# IFITM1 (Interferon-induced transmembrane protein 1), Sus scrofa

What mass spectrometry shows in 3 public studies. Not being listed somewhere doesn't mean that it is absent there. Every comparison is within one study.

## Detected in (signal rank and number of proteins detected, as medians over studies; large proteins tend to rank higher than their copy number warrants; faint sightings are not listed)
• proximal colon; rank 520 of 3500 (1 study)
• distal colon; rank 900 of 3200 (1 study)
• cecum; rank 950 of 3500 (1 study)
• peripheral blood mononuclear cells; rank 1000 of 2800 (1 study)
• ileum; rank 1300 of 3300 (1 study)
• lung; rank 1900 of 6100 (1 study)
• stomach fundus; rank 1600 of 2400 (1 study)